Exo70 – Exocyst complex component 7 in Drosophila melanogaster

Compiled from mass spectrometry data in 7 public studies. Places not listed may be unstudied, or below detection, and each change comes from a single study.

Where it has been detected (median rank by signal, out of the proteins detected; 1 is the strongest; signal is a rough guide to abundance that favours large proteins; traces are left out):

- S2R+ cells [#1600 of 4200 (1 study)]
- preblastoderm embryo extract [#1600 of 2500 (1 study)]
- head [#2800 of 5800 (2 studies)]
- testis [#3000 of 5700 (1 study)]
- prepupa [#3400 of 6900 (1 study)]
- larva [#3500 of 5000 (1 study)]

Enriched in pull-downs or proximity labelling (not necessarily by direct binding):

- detour:GFP pull-down vs GFP alone, in anti-GFP pull-downs from Drosophila S2 cells vs anti-GFP pull-downs from Drosophila S2 cells expressing GFP: quantified only in detour:GFP (n=3)